# PF3D7_1307200 – DnaJ protein, putative in Plasmodium falciparum [Q8IEP3]

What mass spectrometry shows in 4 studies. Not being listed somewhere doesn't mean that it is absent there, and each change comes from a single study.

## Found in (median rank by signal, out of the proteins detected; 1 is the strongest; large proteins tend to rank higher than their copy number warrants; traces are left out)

  cultured cells (Plasmodium falciparum with Homo sapiens): no. 1500 of 2600 (1 study)
  asexual blood stage (Plasmodium falciparum with Homo sapiens): no. 2500 of 5900 (1 study)
  gametocytes: no. 2400 of 4300 (1 study)
  cultured cells: no. 2400 of 3800 (2 studies, 2300 to 2400)